Nhsl1 (NHS-like protein 1) in Mus musculus

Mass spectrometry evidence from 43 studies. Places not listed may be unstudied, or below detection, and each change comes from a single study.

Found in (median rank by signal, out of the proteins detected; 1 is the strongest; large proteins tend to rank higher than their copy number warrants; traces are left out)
* late 2-cell embryo | #1900 of 5200 (2 studies, 620 to 3200)
* cerebellum | #2300 of 6600 (3 studies, 2200 to 4800)
* MII oocytes | #2300 of 5200 (2 studies, 840 to 3700)
* colon | #2800 of 7400 (2 studies, 2700 to 3000)
* cerebral cortex | #3200 of 7500 (2 studies, 1700 to 4700)
* hippocampus | #3300 of 6300 (4 studies, 1800 to 4500)
* thalamus | #4100 of 8800 (1 study)
* striatum | #4000 of 7700 (2 studies, 3400 to 4600)
* embryonic fibroblasts | #4100 of 8000 (2 studies, 3300 to 4900)
* ML-1 cells | #4000 of 7000 (1 study)
* NIH-3T3 cells | #4200 of 6800 (1 study)
* astrocytes | #4000 of 6100 (1 study)
* hepatoma cells | #4900 of 8600 (1 study)
* brain | #5000 of 8900 (4 studies, 4300 to 5500)
* spinal cord | #4500 of 6900 (1 study)
* pluripotent stem cells | #4600 of 7000 (1 study)
* kidney | #5900 of 11000 (1 study)
* lung | #5300 of 7900 (1 study)
* glomeruli | #6000 of 9700 (1 study)
* Hepa 1-6 cells | #5300 of 7800 (1 study)
* hippocampal neurons | #5400 of 8000 (1 study)
* spinal cord stem cell cultures | #5400 of 7700 (1 study)
* pancreas | #5500 of 7900 (1 study)

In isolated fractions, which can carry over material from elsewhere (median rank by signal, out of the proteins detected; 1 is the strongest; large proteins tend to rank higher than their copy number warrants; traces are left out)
* pluripotent stem cells, chromatin | #1200 of 5600 (1 study)

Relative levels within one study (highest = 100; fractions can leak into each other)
* cerebellum 100, hippocampus 69, tectum 61, striatum 48, down to olfactory bulb 41

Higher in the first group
* 14-week-old vs 4-week-old females [sciatic nerve of C57BL/6J mice]: 2.2x (n=3)

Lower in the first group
* Foxn1 overexpression vs GFP control, both in normoxia [cultured mouse keratinocytes co-cultured with dermal fibroblasts]: 1.9x
* Foxn1 overexpression vs GFP control, both in hypoxia [cultured mouse keratinocytes co-cultured with dermal fibroblasts]: 2.1x
* 24 h 2D culture of primary hepatocytes vs whole liver [primary hepatocytes isolated from liver of adult male C57BL/6NTac mice and 2D-cultured vs liver of adult male C57BL/6NTac mice]: 3.6x (n=8)

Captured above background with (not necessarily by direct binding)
* astrocyte TurboID pull-down vs tdTomato control pull-down, both PBS-injected [streptavidin pull-downs of biotinylated proteins from cortex of adult mice with astrocyte-specific AAV expression]: 19x (n=3)
* astrocyte TurboID pull-down vs tdTomato control pull-down, both LPS-injected [streptavidin pull-downs of biotinylated proteins from cortex of adult mice with astrocyte-specific AAV expression]: quantified only in TurboID LPS (n=3)
* BirA*-ponsin proximity labelling vs BirA* alone [streptavidin pull-downs of biotinylated proteins from mouse im-PSC-C2 pancreatic fibroblasts]: quantified only in Ponsin bait (n=3)

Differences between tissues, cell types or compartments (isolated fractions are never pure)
* cerebellum vs frontal cortex [Mus musculus]: 2.2x higher (n=8)
* kidney vs brain [Mus musculus]: 1.3x lower (n=2)
* liver vs brain [Mus musculus]: 1.7x lower (n=2)
* epithelial cell-enriched fraction vs whole jejunum tissue [Mus musculus]: 2.2x higher (n=9)

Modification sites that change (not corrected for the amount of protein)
* S1218 phosphorylation (Q8CAF4): pilocarpine-induced status epilepticus vs mock treatment, both 4 h after, diazepam given to both [hippocampus of adult male C57BL/6N mice]: 1.5x higher (n=4)
* S1218 phosphorylation (Q8CAF4): pilocarpine-induced status epilepticus vs mock treatment, both 24 h after, diazepam given to both [hippocampus of adult male C57BL/6N mice]: 1.5x higher (n=4)
* S1373 and/or S1375 phosphorylation (Q8CAF4): pilocarpine-induced status epilepticus vs mock treatment, both 24 h after, diazepam given to both [hippocampus of adult male C57BL/6N mice]: 1.7x higher (n=4)
* S1373 and/or S1375 phosphorylation (Q8CAF4): 32 °C vs 37 °C, both in 350 mOsm/l medium [quiescent primary lung fibroblasts from mice, grown to confluence in culture]: 1.4x higher (n=2)
* S563 phosphorylation (Q8CAF4): HBSS starvation (1 h) vs fed DMEM, in ULK1-re-expressing cells [ULK1/ULK2 double knockout mouse embryonic fibroblasts]: 1.8x higher (n=5)
* T1379 phosphorylation (Q8CAF4): 72 h of epiblast-like cell induction vs untreated [mouse embryonic stem cells (E14TG2a) differentiated towards epiblast-like cells]: quantified only in 0 min (n=4)
* T179 phosphorylation (Q8CAF4): Fgfr2 lacking exon 18 overexpression vs GFP [mouse NMuMG mammary epithelial cells stably expressing the indicated construct]: 1.6x higher (n=4)
* Y1102 phosphotyrosine (Q8CAF4): Fgfr2 lacking exon 18 vs full-length Fgfr2 [mouse NMuMG mammary epithelial cells stably expressing the indicated construct]: quantified only in Fgfr2-dE18 (n=3)
* Y133 phosphotyrosine (Q8CAF4): Fgfr2 lacking exon 18 vs full-length Fgfr2 [mouse NMuMG mammary epithelial cells stably expressing the indicated construct]: 6.1x higher (n=3)
* Y134 phosphotyrosine (Q8CAF4): Fgfr2 lacking exon 18 vs full-length Fgfr2 [mouse NMuMG mammary epithelial cells stably expressing the indicated construct]: 3.2x higher (n=3)